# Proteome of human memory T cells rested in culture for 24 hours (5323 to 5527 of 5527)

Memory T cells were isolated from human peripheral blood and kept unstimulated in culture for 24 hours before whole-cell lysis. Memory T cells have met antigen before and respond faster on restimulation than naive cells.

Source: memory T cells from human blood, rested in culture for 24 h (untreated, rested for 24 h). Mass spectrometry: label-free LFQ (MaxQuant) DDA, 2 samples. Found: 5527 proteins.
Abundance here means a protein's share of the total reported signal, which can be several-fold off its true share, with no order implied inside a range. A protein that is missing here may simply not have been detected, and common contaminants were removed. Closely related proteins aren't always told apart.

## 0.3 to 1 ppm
* ACBD6 Acyl-CoA-binding domain-containing protein 6 [Q9BR61]
* AGTPBP1 Cytosolic carboxypeptidase 1 [Q9UPW5]
* AKT3 RAC-gamma serine/threonine-protein kinase [Q9Y243]
* ANKRD12 Ankyrin repeat domain-containing protein 12 [Q6UB98]
* ANKRD27 Ankyrin repeat domain-containing protein 27 [Q96NW4]
* ARHGAP18 Rho GTPase-activating protein 18 [Q8N392]
* ARHGAP5 Rho GTPase-activating protein 5 [Q13017]
* ASPH Aspartyl/asparaginyl beta-hydroxylase [Q12797]
* ATP11B Phospholipid-transporting ATPase IF [Q9Y2G3]
* BCAP29 B-cell receptor-associated protein 29 [Q9UHQ4]
* BCKDK Branched-chain alpha-ketoacid dehydrogenase kinase [O14874]
* C17orf75 Protein Njmu-R1 [Q9HAS0]
* C1orf162 Transmembrane protein C1orf162 [Q8NEQ5]
* C2CD2L Phospholipid transfer protein C2CD2L [O14523]
* CENPA Histone H3-like centromeric protein A [P49450]
* CHEK2 Serine/threonine-protein kinase Chk2 [O96017]
* CHFR E3 ubiquitin-protein ligase CHFR [Q96EP1]
* CLEC2B C-type lectin domain family 2 member B [Q92478]
* CLIC3 Chloride intracellular channel protein 3 [O95833]
* CLK4 Dual specificity protein kinase CLK4 [Q9HAZ1]
* CLN5 Bis(monoacylglycero)phosphate synthase CLN5 [O75503]
* CNN3 Calponin-3 [Q15417]
* COA1 Cytochrome c oxidase assembly factor 1 homolog [Q9GZY4]
* COX19 Cytochrome c oxidase assembly protein COX19 [Q49B96]
* CRELD1 Protein disulfide isomerase CRELD1 [Q96HD1]
* CTC1 CST complex subunit CTC1 [Q2NKJ3]
* CUX1 Homeobox protein cut-like 1 [P39880]
* CWC25 Pre-mRNA-splicing factor CWC25 homolog [Q9NXE8]
* CYBA Cytochrome b-245 light chain [P13498]
* DNMT3A DNA (cytosine-5)-methyltransferase 3A [Q9Y6K1]
* DPH6 Diphthine--ammonia ligase [Q7L8W6]
* DPP8 Dipeptidyl peptidase 8 [Q6V1X1]
* DTD2 D-aminoacyl-tRNA deacylase 2 [Q96FN9]
* E4F1 Transcription factor E4F1 [Q66K89]
* EMP3 Epithelial membrane protein 3 [P54852]
* ENOX2 Ecto-NOX disulfide-thiol exchanger 2 [Q16206]
* ERGIC2 Endoplasmic reticulum-Golgi intermediate compartment protein 2 [Q96RQ1]
* F10 Coagulation factor X [P00742]
* F13A1 Coagulation factor XIII A chain [P00488]
* FAM120C Constitutive coactivator of PPAR-gamma-like protein 2 [Q9NX05]
* FAM136A Protein FAM136A [Q96C01]
* FAM168A Protein FAM168A [Q92567]
* GALNT2 Polypeptide N-acetylgalactosaminyltransferase 2 [Q10471]
* GALNT7 N-acetylgalactosaminyltransferase 7 [Q86SF2]
* GATA3 Trans-acting T-cell-specific transcription factor GATA-3 [P23771]
* GDPD1 Lysophospholipase D GDPD1 [Q8N9F7]
* GEMIN2 Gem-associated protein 2 [O14893]
* GNPAT Dihydroxyacetone phosphate acyltransferase [O15228]
* GPATCH4 G patch domain-containing protein 4 [Q5T3I0]
* GTSF1 Gametocyte-specific factor 1 [Q8WW33]
* GZMH Granzyme H [P20718]
* HCFC2 Host cell factor 2 [Q9Y5Z7]
* HELZ Probable helicase with zinc finger domain [P42694]
* HPCAL4 Hippocalcin-like protein 4 [Q9UM19]
* HPS5 BLOC-2 complex member HPS5 [Q9UPZ3]
* IGHV5-51 Immunoglobulin heavy variable 5-51 [A0A0C4DH38]
* IGKV1-12/IGKV1D-12/IGKV1D-16/… Immunoglobulin kappa variable 1-12 [A0A0C4DH73]
* IL6R Interleukin-6 receptor subunit alpha [P08887]
* ILRUN Protein ILRUN [Q9H6K1]
* INO80C INO80 complex subunit C [Q6PI98]
* ITM2B Integral membrane protein 2B [Q9Y287]
* JAK3 Tyrosine-protein kinase JAK3 [P52333]
* KAT14 Cysteine-rich protein 2-binding protein [Q9H8E8]
* KAT2A Histone acetyltransferase KAT2A [Q92830]
* KLKB1 Plasma kallikrein [P03952]
* LAPTM5 Lysosomal-associated transmembrane protein 5 [Q13571]
* LCAT Phosphatidylcholine-sterol acyltransferase [P04180]
* LGALSL Galectin-related protein [Q3ZCW2]
* LIN54 Protein lin-54 homolog [Q6MZP7]
* LOC728743 C2H2-type domain-containing protein [B7ZLF3]
* LRRC20 Leucine-rich repeat-containing protein 20 [Q8TCA0]
* LRRC8A Volume-regulated anion channel subunit LRRC8A [Q8IWT6]
* MAFF Transcription factor MafF [Q9ULX9]
* MAN1C1 Mannosyl-oligosaccharide 1,2-alpha-mannosidase IC [Q9NR34]
* MED17 Mediator of RNA polymerase II transcription subunit 17 [Q9NVC6]
* MED19 Mediator of RNA polymerase II transcription subunit 19 [A0JLT2]
* MED31 Mediator of RNA polymerase II transcription subunit 31 [Q9Y3C7]
* MGAT4A Alpha-1,3-mannosyl-glycoprotein 4-beta-N-acetylglucosaminyltransferase A [Q9UM21]
* MGME1 Mitochondrial genome maintenance exonuclease 1 [Q9BQP7]
* MLF2 Myeloid leukemia factor 2 [Q15773]
* MORF4L2 Mortality factor 4-like protein 2 [Q15014]
* MRTFA Myocardin-related transcription factor A [Q969V6]
* MSMO1 Methylsterol monooxygenase 1 [Q15800]
* NAA80 N-alpha-acetyltransferase 80 [Q93015]
* NCOA1 Nuclear receptor coactivator 1 [Q15788]
* NCSTN Nicastrin [Q92542]
* NME6 Nucleoside diphosphate kinase 6 [O75414]
* NSMCE2 E3 SUMO-protein ligase NSE2 [Q96MF7]
* NSRP1 Nuclear speckle splicing regulatory protein 1 [Q9H0G5]
* ODR4 Protein odr-4 homolog [Q5SWX8]
* OTUD5 OTU domain-containing protein 5 [Q96G74]
* PALM2AKAP2 PALM2-AKAP2 fusion protein [Q9Y2D5]
* PHF20 PHD finger protein 20 [Q9BVI0]
* PI4KB Phosphatidylinositol 4-kinase beta [Q9UBF8]
* PIF1 ATP-dependent DNA helicase PIF1 [Q9H611]
* PIP4P2 Type 2 phosphatidylinositol 4,5-bisphosphate 4-phosphatase [Q8N4L2]
* PIP5K1A Phosphatidylinositol 4-phosphate 5-kinase type-1 alpha [Q99755]
* POLR1H DNA-directed RNA polymerase I subunit RPA12 [Q9P1U0]
* POMP Proteasome maturation protein [Q9Y244]
* PORCN Protein-serine O-palmitoleoyltransferase porcupine [Q9H237]
* PPFIA1 Liprin-alpha-1 [Q13136]
* PPP1R16B Protein phosphatase 1 regulatory inhibitor subunit 16B [Q96T49]
* PRKX/PRKY cAMP-dependent protein kinase catalytic subunit PRKX [P51817]
* PRORP Mitochondrial ribonuclease P catalytic subunit [O15091]
* PYROXD2 Pyridine nucleotide-disulfide oxidoreductase domain-containing protein 2 [Q8N2H3]
* RAB3IP Rab-3A-interacting protein [Q96QF0]
* RARS2 Probable arginine--tRNA ligase, mitochondrial [Q5T160]
* RASSF1 Ras association domain-containing protein 1 [Q9NS23]
* RBKS Ribokinase [Q9H477]
* RBSN Rabenosyn-5 [Q9H1K0]
* RCCD1 RCC1 domain-containing protein 1 [A6NED2]
* REPIN1 DNA-binding protein REPIN1 [Q9BWE0]
* RIT1 GTP-binding protein Rit1 [Q92963]
* RNF138 E3 ubiquitin-protein ligase RNF138 [Q8WVD3]
* RNF187 E3 ubiquitin-protein ligase RNF187 [Q5TA31]
* RNF5 E3 ubiquitin-protein ligase RNF5 [Q99942]
* SEPSECS O-phosphoseryl-tRNA(Sec) selenium transferase [Q9HD40]
* SGK3 Serine/threonine-protein kinase Sgk3 [Q96BR1]
* SH3BGRL2 SH3 domain-binding glutamic acid-rich-like protein 2 [Q9UJC5]
* SIPA1L1 Signal-induced proliferation-associated 1-like protein 1 [O43166]
* SLC35E1 Solute carrier family 35 member E1 [Q96K37]
* SLC39A11 Zinc transporter ZIP11 [Q8N1S5]
* SLC7A5 Large neutral amino acids transporter small subunit 1 [Q01650]
* SLC9A9 Sodium/hydrogen exchanger 9 [Q8IVB4]
* SMN1 Survival motor neuron protein [Q16637]
* SNAPC1 snRNA-activating protein complex subunit 1 [Q16533]
* SRR Serine racemase [Q9GZT4]
* TADA2B Transcriptional adapter 2-beta [Q86TJ2]
* TAF12 Transcription initiation factor TFIID subunit 12 [Q16514]
* TAF3 Transcription initiation factor TFIID subunit 3 [Q5VWG9]
* TAFAZZIN Tafazzin [Q16635]
* TAGAP T-cell activation Rho GTPase-activating protein [Q8N103]
* TANGO6 Transport and Golgi organization protein 6 homolog [Q9C0B7]
* TAX1BP1 Tax1-binding protein 1 [Q86VP1]
* TENT4B Terminal nucleotidyltransferase 4B [Q8NDF8]
* TERF1 Telomeric repeat-binding factor 1 [P54274]
* THBS4 Thrombospondin-4 [P35443]
* TMED3 Transmembrane emp24 domain-containing protein 3 [Q9Y3Q3]
* TMEM120A Transmembrane protein 120A [Q9BXJ8]
* TMEM41A Transmembrane protein 41A [Q96HV5]
* TMEM68 DGAT1/2-independent enzyme synthesizing storage lipids [Q96MH6]
* TNFRSF1B Tumor necrosis factor receptor superfamily member 1B [P20333]
* TNKS1BP1 182 kDa tankyrase-1-binding protein [Q9C0C2]
* TOR4A Torsin-4A [Q9NXH8]
* TRAV29DV5 T cell receptor alpha variable 29/delta variable 5 [P04437]
* TRAV8-3 T cell receptor alpha variable 8-3 [A0A0A6YYJ7]
* TRMT61B tRNA (adenine(58)-N(1))-methyltransferase, mitochondrial [Q9BVS5]
* TSC22D3 TSC22 domain family protein 3 [Q99576]
* TXNL4B Thioredoxin-like protein 4B [Q9NX01]
* TYW1/TYW1B S-adenosyl-L-methionine-dependent tRNA 4-demethylwyosine synthase TYW1 [Q9NV66]
* UBN1 Ubinuclein-1 [Q9NPG3]
* UPRT Uracil phosphoribosyltransferase homolog [Q96BW1]
* VCPKMT Protein N-lysine methyltransferase METTL21D [Q9H867]
* WDR45B WD repeat domain phosphoinositide-interacting protein 3 [Q5MNZ6]
* XAF1 XIAP-associated factor 1 [Q6GPH4]
* YBEY Endoribonuclease YbeY [P58557]
* ZBTB1 Zinc finger and BTB domain-containing protein 1 [Q9Y2K1]
* ZBTB24 Zinc finger and BTB domain-containing protein 24 [O43167]
* ZCCHC10 Zinc finger CCHC domain-containing protein 10 [Q8TBK6]
* ZFAND5 AN1-type zinc finger protein 5 [O76080]
* ZFP62 Zinc finger protein 62 homolog [Q8NB50]
* ZFP64 Zinc finger protein 64 [Q9NTW7]
* ZFTRAF1 Zinc finger TRAF-type-containing protein 1 [P0DTL6]
* ZNF131 Zinc finger protein 131 [P52739]
* ZNF146 Zinc finger protein OZF [Q15072]
* ZNF217 Zinc finger protein 217 [O75362]
* ZNF264 Zinc finger protein 264 [O43296]
* ZNF460 Zinc finger protein 460 [Q14592]
* ZNF511 Zinc finger protein 511 [Q8NB15]
* ZNF593 Zinc finger protein 593 [O00488]
* ZNF691 Zinc finger protein 691 [Q5VV52]
* ZNF76 Zinc finger protein 76 [P36508]
* ZSCAN26 Zinc finger and SCAN domain-containing protein 26 [Q16670]

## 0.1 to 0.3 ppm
* AKT1S1 Proline-rich AKT1 substrate 1 [Q96B36]
* ANKRD13D Ankyrin repeat domain-containing protein 13D [Q6ZTN6]
* ARID5A AT-rich interactive domain-containing protein 5A [Q03989]
* ARL14EP ARL14 effector protein [Q8N8R7]
* BRF1 Transcription factor IIIB 90 kDa subunit [Q92994]
* DPH2 2-(3-amino-3-carboxypropyl)histidine synthase subunit 2 [Q9BQC3]
* GDAP2 Ganglioside-induced differentiation-associated protein 2 [Q9NXN4]
* GLUL Glutamine synthetase [P15104]
* HAUS7 HAUS augmin-like complex subunit 7 [Q99871]
* IGLV3-10 Immunoglobulin lambda variable 3-10 [A0A075B6K4]
* KMT2C Histone-lysine N-methyltransferase 2C [Q8NEZ4]
* MCUB Calcium uniporter regulatory subunit MCUb, mitochondrial [Q9NWR8]
* MLXIP MLX-interacting protein [Q9HAP2]
* NDUFB6 NADH dehydrogenase [ubiquinone] 1 beta subcomplex subunit 6 [O95139]
* POLR3F DNA-directed RNA polymerase III subunit RPC6 [Q9H1D9]
* PRDM2 PR domain zinc finger protein 2 [Q13029]
* PRKD3 Serine/threonine-protein kinase D3 [O94806]
* PRMT3 Protein arginine N-methyltransferase 3 [O60678]
* RHOBTB2/RHOBTB1 Rho-related BTB domain-containing protein 2 [Q9BYZ6]
* RNF216 E3 ubiquitin-protein ligase RNF216 [Q9NWF9]
* SGPP1 Sphingosine-1-phosphate phosphatase 1 [Q9BX95]
* SLC25A10 Mitochondrial dicarboxylate carrier [Q9UBX3]
* SMG5 Nonsense-mediated mRNA decay factor SMG5 [Q9UPR3]
* STAMBPL1 AMSH-like protease [Q96FJ0]
* TENT2 Poly(A) RNA polymerase GLD2 [Q6PIY7]
* TMEM87B Transmembrane protein 87B [Q96K49]
* TOM1L2 TOM1-like protein 2 [Q6ZVM7]
* TSR3 18S rRNA aminocarboxypropyltransferase [Q9UJK0]
* URB2 Unhealthy ribosome biogenesis protein 2 homolog [Q14146]
* VSIR V-type immunoglobulin domain-containing suppressor of T-cell activation [Q9H7M9]
* ZNF655 Zinc finger protein 655 [Q8N720]

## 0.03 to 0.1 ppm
* PIK3R5 Phosphoinositide 3-kinase regulatory subunit 5 [Q8WYR1]